Title: Cation transporting P-ATPase (PF3D7_0504000), Plasmodium falciparum

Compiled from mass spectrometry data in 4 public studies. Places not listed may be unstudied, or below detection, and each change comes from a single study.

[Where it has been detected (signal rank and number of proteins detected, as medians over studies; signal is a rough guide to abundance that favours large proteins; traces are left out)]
  gametocytes	rank 1400 of 4300 (1 study)
  cultured cells (Plasmodium falciparum with Homo sapiens)	rank 1500 of 2500 (1 study)
  cultured cells	rank 1800 of 3800 (2 studies, 1100 to 2500)
  asexual blood stage (Plasmodium falciparum with Homo sapiens)	rank 2500 of 5900 (1 study)

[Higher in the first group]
  GID2 knockout vs wild type, in Plasmodium falciparum parasites in cultured human red blood cells, whole cell lysate: 1.5x (n=5)